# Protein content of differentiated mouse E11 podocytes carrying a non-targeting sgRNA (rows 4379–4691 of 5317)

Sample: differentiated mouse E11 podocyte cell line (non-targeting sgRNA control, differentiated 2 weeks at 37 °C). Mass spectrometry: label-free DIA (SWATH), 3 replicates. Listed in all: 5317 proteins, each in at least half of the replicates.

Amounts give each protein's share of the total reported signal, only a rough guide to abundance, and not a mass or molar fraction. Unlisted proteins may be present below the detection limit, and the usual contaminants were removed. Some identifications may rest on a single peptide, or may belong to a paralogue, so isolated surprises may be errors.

| symbol | description | amount (ppm) | found in |
| --- | --- | --- | --- |
| Mapk14 | Mitogen-activated protein kinase 14 | 12 | 3/3 |
| Lsm1 | U6 snRNA-associated Sm-like protein LSm1 | 12 | 3/3 |
| Sfxn2 | Sideroflexin-2 | 12 | 3/3 |
| Cdca8 | Borealin | 12 | 3/3 |
| Zpr1 | Zinc finger protein ZPR1 | 12 | 3/3 |
| Antxr1 | Anthrax toxin receptor 1 | 12 | 3/3 |
| Exoc8 | Exocyst complex component 8 | 12 | 3/3 |
| Lrrc8a | Volume-regulated anion channel subunit LRRC8A | 12 | 3/3 |
| Sdsl | Serine dehydratase-like | 12 | 3/3 |
| Man1b1 | Endoplasmic reticulum mannosyl-oligosaccharide 1,2-alpha-mannosidase | 12 | 3/3 |
| Plscr2 | Phospholipid scramblase 2 | 12 | 3/3 |
| Reep3 | Receptor expression-enhancing protein 3 | 12 | 3/3 |
| Ccz1 | Vacuolar fusion protein CCZ1 homolog | 12 | 3/3 |
| Cdc42bpg | Serine/threonine-protein kinase MRCK gamma | 12 | 3/3 |
| Slc35f6 | Solute carrier family 35 member F6 | 12 | 3/3 |
| Shisa4 | Protein shisa-4 | 12 | 2/3 |
| Tbk1 | Serine/threonine-protein kinase TBK1 | 12 | 3/3 |
| Xpo7 | Exportin-7 | 12 | 3/3 |
| Cd99l2 | CD99 antigen-like protein 2 | 12 | 3/3 |
| Tram2 | Translocating chain-associated membrane protein 2 | 12 | 3/3 |
| Comtd1 | Catechol O-methyltransferase domain-containing protein 1 | 12 | 3/3 |
| Tmem256 | Transmembrane protein 256 | 12 | 3/3 |
| Ncapg2 | Condensin-2 complex subunit G2 | 12 | 3/3 |
| Ctdsp1 | Carboxy-terminal domain RNA polymerase II polypeptide A small phosphatase 1 | 12 | 3/3 |
| Gtf2f1 | General transcription factor IIF subunit 1 | 12 | 3/3 |
| Nle1 | Notchless protein homolog 1 | 12 | 3/3 |
| Tmem181a | Transmembrane protein 181A | 11 | 3/3 |
| Rabggtb | Geranylgeranyl transferase type-2 subunit beta | 11 | 3/3 |
| Ccdc51 | Mitochondrial potassium channel | 11 | 3/3 |
| Galnt10 | Polypeptide N-acetylgalactosaminyltransferase 10 | 11 | 3/3 |
| Acad12 | Acyl-Coenzyme A dehydrogenase family, member 12 | 11 | 3/3 |
| Tns2 | Tensin-2 | 11 | 3/3 |
| Ube2g1 | Ubiquitin-conjugating enzyme E2 G1 | 11 | 3/3 |
| Epas1 | Endothelial PAS domain-containing protein 1 | 11 | 3/3 |
| Ctc1 | CST complex subunit CTC1 | 11 | 3/3 |
| Commd9 | COMM domain-containing protein 9 | 11 | 3/3 |
| Gxylt1 | Glucoside xylosyltransferase 1 | 11 | 3/3 |
| Slco1a6 | Solute carrier organic anion transporter family member 1A6 | 11 | 3/3 |
| Eif4e2 | Eukaryotic translation initiation factor 4E type 2 | 11 | 3/3 |
| Morf4l2 | Mortality factor 4-like protein 2 | 11 | 3/3 |
| Usp16 | Ubiquitin carboxyl-terminal hydrolase 16 | 11 | 3/3 |
| Vcpip1 | Deubiquitinating protein VCPIP1 | 11 | 3/3 |
| Nudt12 | NAD-capped RNA hydrolase NUDT12 | 11 | 3/3 |
| Spryd7 | SPRY domain-containing protein 7 | 11 | 3/3 |
| Llph | Protein LLP homolog | 11 | 3/3 |
| Cetn2 | Centrin-2 | 11 | 3/3 |
| Mfap1a/Mfap1b | Microfibrillar-associated protein 1A | 11 | 3/3 |
| Gpam | Glycerol-3-phosphate acyltransferase 1, mitochondrial | 11 | 3/3 |
| Trip11 | Thyroid hormone receptor interactor 11 | 11 | 3/3 |
| Rabep1 | Rab GTPase-binding effector protein 1 | 11 | 2/3 |
| Zhx2 | Zinc fingers and homeoboxes protein 2 | 11 | 3/3 |
| Srp19 | Signal recognition particle 19 kDa protein | 11 | 3/3 |
| Ppp2r1b | Serine/threonine-protein phosphatase 2A 65 kDa regulatory subunit A beta isoform | 11 | 3/3 |
| Nedd1 | Protein NEDD1 | 11 | 3/3 |
| Angel2 | Protein angel homolog 2 | 11 | 3/3 |
| Vma22 | Vacuolar ATPase assembly protein VMA22 | 11 | 3/3 |
| Thbs3 | Thrombospondin-3 | 11 | 2/3 |
| Med17 | Mediator of RNA polymerase II transcription subunit 17 | 11 | 3/3 |
| Alox8 | Polyunsaturated fatty acid lipoxygenase ALOX8 | 11 | 3/3 |
| Arsk | Arylsulfatase K | 11 | 3/3 |
| Rpp40 | Ribonuclease P protein subunit p40 | 11 | 3/3 |
| Tbc1d13 | TBC1 domain family member 13 | 11 | 3/3 |
| Sin3b | Paired amphipathic helix protein Sin3b | 11 | 3/3 |
| Ptgr2 | Prostaglandin reductase 2 | 11 | 3/3 |
| Ndufaf5 | Arginine-hydroxylase NDUFAF5, mitochondrial | 11 | 3/3 |
| Akt1s1 | Proline-rich AKT1 substrate 1 | 11 | 3/3 |
| Senp7 | Sentrin-specific protease 7 | 11 | 3/3 |
| Stk25 | Serine/threonine-protein kinase 25 | 11 | 3/3 |
| Smc5 | Structural maintenance of chromosomes protein 5 | 11 | 3/3 |
| Fnbp4 | Formin-binding protein 4 | 11 | 3/3 |
| Tmem192 | Transmembrane protein 192 | 11 | 3/3 |
| Hgh1 | Protein HGH1 homolog | 11 | 3/3 |
| Foxred1 | FAD-dependent oxidoreductase domain-containing protein 1 | 11 | 2/3 |
| Mnat1 | CDK-activating kinase assembly factor MAT1 | 11 | 3/3 |
| Pdpn | Podoplanin | 11 | 3/3 |
| Hspbap1 | HSPB1-associated protein 1 | 11 | 3/3 |
| Med20 | Mediator of RNA polymerase II transcription subunit 20 | 11 | 3/3 |
| Hs6st2 | Heparan-sulfate 6-O-sulfotransferase 2 | 11 | 3/3 |
| Rufy2 | RUN and FYVE domain-containing protein 2 | 11 | 3/3 |
| Orc3 | Origin recognition complex subunit 3 | 11 | 3/3 |
| Dkk3 | Dickkopf-related protein 3 | 11 | 3/3 |
| Osbpl5 | Oxysterol-binding protein-related protein 5 | 11 | 3/3 |
| Tut4 | Terminal uridylyltransferase 4 | 11 | 3/3 |
| Gle1 | mRNA export factor GLE1 | 11 | 3/3 |
| Bltp3b | Bridge-like lipid transfer protein family member 3B | 11 | 3/3 |
| Lamb2 | Laminin subunit beta-2 | 11 | 3/3 |
| Ilkap | Integrin-linked kinase-associated serine/threonine phosphatase 2C | 11 | 3/3 |
| Trappc9 | Trafficking protein particle complex subunit 9 | 11 | 3/3 |
| Cog5 | Conserved oligomeric Golgi complex subunit 5 | 11 | 3/3 |
| Loxl1 | Lysyl oxidase homolog 1 | 11 | 3/3 |
| Slc39a7 | Zinc transporter SLC39A7 | 11 | 3/3 |
| Rab39b | Ras-related protein Rab-39B | 11 | 2/3 |
| Mindy3 | Ubiquitin carboxyl-terminal hydrolase MINDY-3 | 11 | 3/3 |
| Nbea/Lrba | Neurobeachin | 11 | 3/3 |
| Dtna | Dystrobrevin alpha | 11 | 3/3 |
| Impdh1 | Inosine-5'-monophosphate dehydrogenase 1 | 11 | 3/3 |
| Bckdhb | 2-oxoisovalerate dehydrogenase subunit beta, mitochondrial | 11 | 3/3 |
| Abcd1 | ATP-binding cassette sub-family D member 1 | 11 | 3/3 |
| Abcc5 | ATP-binding cassette sub-family C member 5 | 11 | 3/3 |
| Rmdn3 | Regulator of microtubule dynamics protein 3 | 11 | 3/3 |
| Osgep | tRNA N6-adenosine threonylcarbamoyltransferase | 11 | 3/3 |
| Fbxl20 | F-box/LRR-repeat protein 20 | 11 | 3/3 |
| Prkab2/Prkab1 | 5'-AMP-activated protein kinase subunit beta-2 | 11 | 3/3 |
| Heg1 | Protein HEG homolog 1 | 11 | 3/3 |
| Ntm | Neurotrimin | 11 | 3/3 |
| Anapc7 | Anaphase-promoting complex subunit 7 | 11 | 3/3 |
| Man2b1 | Lysosomal alpha-mannosidase | 11 | 3/3 |
| Mtfr1 | Mitochondrial fission regulator 1 | 11 | 2/3 |
| Rab3d/Rab3c | Ras-related protein Rab-3D | 11 | 2/3 |
| Epn1 | Epsin-1 | 11 | 3/3 |
| Ipo13 | Importin-13 | 11 | 3/3 |
| Baiap2 | BAR/IMD domain-containing adapter protein 2 | 11 | 3/3 |
| Ubl3 | Ubiquitin-like protein 3 | 11 | 3/3 |
| Plekho2 | Pleckstrin homology domain-containing family O member 2 | 11 | 3/3 |
| Gpatch8 | G patch domain-containing protein 8 | 11 | 3/3 |
| Uck2 | Uridine-cytidine kinase 2 | 11 | 3/3 |
| Dvl2 | Segment polarity protein dishevelled homolog DVL-2 | 11 | 3/3 |
| Slc25a16 | Solute carrier family 25 member 16 | 11 | 3/3 |
| Rbm26 | RNA-binding protein 26 | 11 | 3/3 |
| Ate1 | Arginyl-tRNA--protein transferase 1 | 11 | 3/3 |
| Rbm19 | Probable RNA-binding protein 19 | 11 | 3/3 |
| Ralgapa1 | Ral GTPase-activating protein subunit alpha-1 | 11 | 3/3 |
| Mvk | Mevalonate kinase | 11 | 3/3 |
| Shank2 | SH3 and multiple ankyrin repeat domains protein 2 | 11 | 3/3 |
| Tbl1x | F-box-like/WD repeat-containing protein TBL1X | 10 | 3/3 |
| Dbr1 | Lariat debranching enzyme | 10 | 3/3 |
| Ncbp3 | Nuclear cap-binding protein subunit 3 | 10 | 3/3 |
| Ccnl1 | Cyclin-L1 | 10 | 3/3 |
| Sirpa | Tyrosine-protein phosphatase non-receptor type substrate 1 | 10 | 3/3 |
| Sp1 | Transcription factor Sp1 | 10 | 3/3 |
| Phf14 | PHD finger protein 14 | 10 | 3/3 |
| Trim24 | Transcription intermediary factor 1-alpha | 10 | 3/3 |
| C1galt1c1 | C1GALT1-specific chaperone 1 | 10 | 3/3 |
| Vps37c | Vacuolar protein sorting-associated protein 37C | 10 | 3/3 |
| Rsrc1 | Serine/Arginine-related protein 53 | 10 | 3/3 |
| Ahsa2 | Activator of 90 kDa heat shock protein ATPase homolog 2 | 10 | 3/3 |
| Spp2 | Secreted phosphoprotein 24 | 10 | 3/3 |
| Polr2f | DNA-directed RNA polymerases I, II, and III subunit RPABC2 | 10 | 3/3 |
| Rnasek | Ribonuclease kappa | 10 | 2/3 |
| Cxxc1 | CXXC-type zinc finger protein 1 | 10 | 3/3 |
| Tmem231 | Transmembrane protein 231 | 10 | 3/3 |
| Gamt | Guanidinoacetate N-methyltransferase | 10 | 3/3 |
| Jund | Transcription factor JunD | 10 | 3/3 |
| Chchd4 | Mitochondrial intermembrane space import and assembly protein 40 | 10 | 3/3 |
| Ptar1 | Protein prenyltransferase alpha subunit repeat-containing 1 | 10 | 3/3 |
| Zc3h4 | Zinc finger CCCH domain-containing protein 4 | 10 | 3/3 |
| Tead1 | Transcriptional enhancer factor TEF-1 | 10 | 3/3 |
| Tprkb | EKC/KEOPS complex subunit Tprkb | 10 | 3/3 |
| Kif22 | Kinesin-like protein KIF22 | 10 | 3/3 |
| Lpcat4 | Lysophospholipid acyltransferase LPCAT4 | 10 | 3/3 |
| Krit1 | Krev interaction trapped protein 1 | 10 | 3/3 |
| Slx9 | Ribosome biogenesis protein SLX9 homolog | 10 | 3/3 |
| Rprd1a/Rprd1b | Regulation of nuclear pre-mRNA domain-containing protein 1A | 10 | 3/3 |
| Abhd13 | Protein ABHD13 | 10 | 3/3 |
| Sestd1 | SEC14 domain and spectrin repeat-containing protein 1 | 10 | 3/3 |
| Iba57 | Iron-sulfur cluster assembly factor IBA57, mitochondrial | 10 | 3/3 |
| Kiaa0319l | Dyslexia-associated protein KIAA0319-like protein | 10 | 3/3 |
| Actr8 | Actin-related protein 8 | 10 | 2/3 |
| Chst14 | Carbohydrate sulfotransferase 14 | 10 | 3/3 |
| Foxc1 | Forkhead box protein C1 | 10 | 3/3 |
| Golga1 | Golgin subfamily A member 1 | 10 | 3/3 |
| Tmem167b | Protein kish-B | 10 | 3/3 |
| Timm22 | Mitochondrial import inner membrane translocase subunit Tim22 | 10 | 3/3 |
| Ints6 | Integrator complex subunit 6 | 10 | 3/3 |
| Vps33a | Vacuolar protein sorting-associated protein 33A | 10 | 3/3 |
| 0610012G03Rik | RIKEN cDNA 0610012G03 gene | 10 | 3/3 |
| Akap8l | A-kinase anchor protein 8-like | 10 | 3/3 |
| Kif23 | Kinesin-like protein KIF23 | 10 | 3/3 |
| Commd1 | COMM domain-containing protein 1 | 10 | 3/3 |
| Q9CYI0 | Protein Njmu-R1 | 10 | 3/3 |
| Ggcx | Vitamin K-dependent gamma-carboxylase | 10 | 2/3 |
| Ulbp1 | UL16-binding protein 1 | 10 | 3/3 |
| Arvcf | Splicing regulator ARVCF | 10 | 3/3 |
| Etfrf1 | Electron transfer flavoprotein regulatory factor 1 | 10 | 3/3 |
| Gdap2 | Ganglioside-induced differentiation-associated protein 2 | 10 | 3/3 |
| Rictor | Rapamycin-insensitive companion of mTOR | 10 | 3/3 |
| Efemp2 | EGF-containing fibulin-like extracellular matrix protein 2 | 10 | 3/3 |
| Wdr44 | WD repeat-containing protein 44 | 10 | 3/3 |
| Parg | Poly(ADP-ribose) glycohydrolase | 10 | 3/3 |
| Tfcp2 | Alpha-globin transcription factor CP2 | 10 | 3/3 |
| Prkcd | Protein kinase C delta type | 10 | 3/3 |
| Plcd3 | 1-phosphatidylinositol 4,5-bisphosphate phosphodiesterase delta-3 | 10 | 3/3 |
| Septin10 | Septin-10 | 10 | 3/3 |
| Rusf1 | RUS family member 1 | 10 | 3/3 |
| Lsm14b | Protein LSM14 homolog B | 10 | 3/3 |
| Pkp4 | Plakophilin-4 | 10 | 3/3 |
| Naaa | N-acylethanolamine-hydrolyzing acid amidase | 10 | 3/3 |
| Dtd2 | D-aminoacyl-tRNA deacylase 2 | 10 | 3/3 |
| Nsd2 | Histone-lysine N-methyltransferase NSD2 | 10 | 3/3 |
| Cdk17 | Cyclin-dependent kinase 17 | 10 | 3/3 |
| Slc5a3 | Sodium/myo-inositol cotransporter | 10 | 3/3 |
| Zdhhc3 | Palmitoyltransferase ZDHHC3 | 10 | 3/3 |
| Qpctl | Glutaminyl-peptide cyclotransferase-like protein | 10 | 3/3 |
| Twsg1 | Twisted gastrulation protein homolog 1 | 10 | 3/3 |
| Maged2 | MAGE family member D2 | 10 | 3/3 |
| Spry1 | Protein sprouty homolog 1 | 10 | 3/3 |
| Cuedc2 | CUE domain-containing protein 2 | 10 | 3/3 |
| Fastkd2 | FAST kinase domain-containing protein 2, mitochondrial | 10 | 3/3 |
| Slc30a6 | Zinc transporter 6 | 9.9 | 3/3 |
| Sav1 | Protein salvador homolog 1 | 9.9 | 3/3 |
| Sap130 | Histone deacetylase complex subunit SAP130 | 9.9 | 3/3 |
| Slc4a2 | Anion exchange protein 2 | 9.9 | 3/3 |
| Osbpl2 | Oxysterol-binding protein-related protein 2 | 9.9 | 3/3 |
| Prcc | Papillary Renal Cell carcinoma (Translocation-associated) | 9.9 | 3/3 |
| Cert1 | Ceramide transfer protein | 9.9 | 3/3 |
| Trabd | TraB domain-containing protein | 9.9 | 3/3 |
| Vamp5 | Vesicle-associated membrane protein 5 | 9.9 | 3/3 |
| Mtcl1 | Microtubule cross-linking factor 1 | 9.8 | 3/3 |
| Ndufaf3 | NADH dehydrogenase [ubiquinone] 1 alpha subcomplex assembly factor 3 | 9.8 | 3/3 |
| Mpi | Mannose-6-phosphate isomerase | 9.8 | 3/3 |
| Nudt8 | Mitochondrial coenzyme A diphosphatase NUDT8 | 9.8 | 3/3 |
| Nt5c3a | Cytosolic 5'-nucleotidase 3A | 9.8 | 3/3 |
| Oxnad1 | Oxidoreductase NAD-binding domain-containing protein 1 | 9.8 | 3/3 |
| Siae | Sialate O-acetylesterase | 9.8 | 3/3 |
| Commd5 | COMM domain-containing protein 5 | 9.8 | 3/3 |
| Tsc22d2 | TSC22 domain family protein 2 | 9.8 | 3/3 |
| Cog7 | Conserved oligomeric Golgi complex subunit 7 | 9.7 | 3/3 |
| Alg11 | GDP-Man:Man(3)GlcNAc(2)-PP-Dol alpha-1,2-mannosyltransferase | 9.7 | 3/3 |
| Cdh11 | Cadherin-11 | 9.7 | 3/3 |
| Crybg1 | Crystallin beta-gamma domain-containing 1 | 9.7 | 3/3 |
| Bcr | Breakpoint cluster region protein | 9.7 | 3/3 |
| Mrpl42 | Large ribosomal subunit protein mL42 | 9.7 | 3/3 |
| Slc17a5 | Sialin | 9.7 | 3/3 |
| Sgce | Epsilon-sarcoglycan | 9.7 | 3/3 |
| Ints8 | Integrator complex subunit 8 | 9.7 | 3/3 |
| Sting1 | Stimulator of interferon genes protein | 9.7 | 3/3 |
| Rrp8 | Ribosomal RNA-processing protein 8 | 9.7 | 3/3 |
| Fmnl1 | Formin-like protein 1 | 9.7 | 3/3 |
| Rif1 | Telomere-associated protein RIF1 | 9.7 | 3/3 |
| Akap9 | A-kinase anchor protein 9 | 9.7 | 3/3 |
| Rmc1 | Regulator of MON1-CCZ1 complex | 9.7 | 3/3 |
| Pitpnm1 | Membrane-associated phosphatidylinositol transfer protein 1 | 9.7 | 3/3 |
| Znf593 | Zinc finger protein 593 | 9.7 | 3/3 |
| Alkbh7 | Alpha-ketoglutarate-dependent dioxygenase alkB homolog 7, mitochondrial | 9.7 | 3/3 |
| Ctcf | Transcriptional repressor CTCF | 9.6 | 3/3 |
| Gatb | Glutamyl-tRNA(Gln) amidotransferase subunit B, mitochondrial | 9.6 | 3/3 |
| Prkag2 | 5'-AMP-activated protein kinase subunit gamma-2 | 9.6 | 3/3 |
| Med6 | Mediator of RNA polymerase II transcription subunit 6 | 9.6 | 3/3 |
| Tdrd3 | Tudor domain-containing protein 3 | 9.6 | 3/3 |
| Pald1 | Paladin | 9.6 | 3/3 |
| Mpp2 | MAGUK p55 subfamily member 2 | 9.6 | 2/3 |
| Ogfod3 | 2-oxoglutarate and iron-dependent oxygenase domain-containing protein 3 | 9.5 | 3/3 |
| Stx2 | Syntaxin-2 | 9.5 | 3/3 |
| Furin | Furin | 9.5 | 3/3 |
| Zfx | Zinc finger X-chromosomal protein | 9.5 | 3/3 |
| Chlsn | Cholesin | 9.5 | 3/3 |
| Mapk10 | Mitogen-activated protein kinase 10 | 9.5 | 3/3 |
| Tspan14 | Tetraspanin-14 | 9.5 | 2/3 |
| Synj1 | Synaptojanin-1 | 9.5 | 3/3 |
| Serpinf1 | Pigment epithelium-derived factor | 9.5 | 3/3 |
| Slc27a1 | Long-chain fatty acid transport protein 1 | 9.5 | 3/3 |
| Irf2bp1 | Interferon regulatory factor 2-binding protein 1 | 9.4 | 3/3 |
| Q8VE95 | UPF0598 protein C8orf82 homolog | 9.4 | 3/3 |
| Slc25a46 | Mitochondrial outer membrane protein SLC25A46 | 9.4 | 3/3 |
| Rab30 | Ras-related protein Rab-30 | 9.4 | 3/3 |
| Chd1 | Chromodomain-helicase-DNA-binding protein 1 | 9.4 | 3/3 |
| Rbm27/Rbm26 | RNA-binding protein 27 | 9.4 | 3/3 |
| Helb | DNA helicase B | 9.4 | 3/3 |
| Mettl13 | eEF1A lysine and N-terminal methyltransferase | 9.4 | 3/3 |
| Zmym2 | Zinc finger MYM-type protein 2 | 9.4 | 3/3 |
| Vldlr | Very low-density lipoprotein receptor | 9.3 | 3/3 |
| Kdm5a | Lysine-specific demethylase 5A | 9.3 | 3/3 |
| Rxylt1 | Ribitol-5-phosphate xylosyltransferase 1 | 9.3 | 3/3 |
| Tmem254 | Transmembrane protein 254 | 9.3 | 3/3 |
| Gtf2h3 | General transcription factor IIH subunit 3 | 9.3 | 3/3 |
| Tmf1 | TATA element modulatory factor | 9.3 | 3/3 |
| Zwilch | Protein zwilch homolog | 9.3 | 3/3 |
| Ears2 | Nondiscriminating glutamyl-tRNA synthetase EARS2, mitochondrial | 9.3 | 3/3 |
| Cdc123 | Translation initiation factor eIF2 assembly protein | 9.3 | 3/3 |
| Lgals3bp | Galectin-3-binding protein | 9.3 | 3/3 |
| Parl | Presenilin-associated rhomboid-like protein, mitochondrial | 9.2 | 3/3 |
| Srgap1 | SLIT-ROBO Rho GTPase-activating protein 1 | 9.2 | 2/3 |
| St3gal5 | Lactosylceramide alpha-2,3-sialyltransferase | 9.2 | 3/3 |
| Kif1c | Kinesin-like protein KIF1C | 9.2 | 3/3 |
| Ercc2 | General transcription and DNA repair factor IIH helicase subunit XPD | 9.2 | 3/3 |
| Synrg | Synergin gamma | 9.2 | 3/3 |
| Atpaf1 | ATP synthase mitochondrial F1 complex assembly factor 1 | 9.2 | 3/3 |
| Ext1 | Exostosin-1 | 9.2 | 3/3 |
| Ciao1 | Probable cytosolic iron-sulfur protein assembly protein CIAO1 | 9.1 | 3/3 |
| Aurkb | Aurora kinase B | 9.1 | 3/3 |
| Tcf25 | Ribosome quality control complex subunit TCF25 | 9.1 | 3/3 |
| Pold3 | DNA polymerase delta subunit 3 | 9.1 | 3/3 |
| Rpp14 | Ribonuclease P protein subunit p14 | 9.1 | 3/3 |
| Ptma | Prothymosin alpha | 9.1 | 3/3 |
| Taf9 | Transcription initiation factor TFIID subunit 9 | 9 | 3/3 |
| Efnb2 | Ephrin-B2 | 9 | 3/3 |
| Fuca2 | Plasma alpha-L-fucosidase | 9 | 3/3 |
| Ltn1 | E3 ubiquitin-protein ligase listerin | 9 | 3/3 |
| Scaf4 | SR-related and CTD-associated factor 4 | 9 | 3/3 |
| Tafazzin | Tafazzin | 9 | 3/3 |
| Slc35d1 | Nucleotide sugar transporter SLC35D1 | 9 | 3/3 |
| Med16 | Mediator of RNA polymerase II transcription subunit 16 | 8.9 | 3/3 |
| Ubr1 | E3 ubiquitin-protein ligase UBR1 | 8.9 | 3/3 |
| Arl5c/Arl5a/Arl5b | ADP-ribosylation factor-like protein 5C | 8.9 | 3/3 |
| Zbtb7a | Zinc finger and BTB domain-containing protein 7A | 8.9 | 3/3 |
| Map2k3 | Dual specificity mitogen-activated protein kinase kinase 3 | 8.9 | 3/3 |
| Commd8 | COMM domain-containing protein 8 | 8.9 | 3/3 |
| Tcf20 | Transcription factor 20 | 8.9 | 3/3 |
| Rigi | Antiviral innate immune response receptor RIG-I | 8.9 | 3/3 |
| Mcoln1 | Mucolipin-1 | 8.9 | 3/3 |
| Wapl | Wings apart-like protein homolog | 8.9 | 3/3 |
| Smarca2 | SWI/SNF-related matrix-associated actin-dependent regulator of chromatin subfamily A member 2 | 8.9 | 2/3 |
| Cog4 | Conserved oligomeric Golgi complex subunit 4 | 8.9 | 3/3 |
| Fas | Tumor necrosis factor receptor superfamily member 6 | 8.9 | 3/3 |
| Med24 | Mediator of RNA polymerase II transcription subunit 24 | 8.9 | 3/3 |
| Tktl1 | Transketolase-like protein 1 | 8.9 | 3/3 |
| Coq3 | Ubiquinone biosynthesis O-methyltransferase, mitochondrial | 8.8 | 3/3 |
| Ctdspl2 | CTD small phosphatase-like protein 2 | 8.8 | 3/3 |
| Pag1 | Phosphoprotein associated with glycosphingolipid-enriched microdomains 1 | 8.8 | 2/3 |
| Rabggta | Geranylgeranyl transferase type-2 subunit alpha | 8.8 | 3/3 |
| Edc3 | Enhancer of mRNA-decapping protein 3 | 8.8 | 3/3 |
| Rhbdd1 | Rhomboid-related protein 4 | 8.8 | 2/3 |
| Nubp1 | Cytosolic Fe-S cluster assembly factor NUBP1 | 8.8 | 3/3 |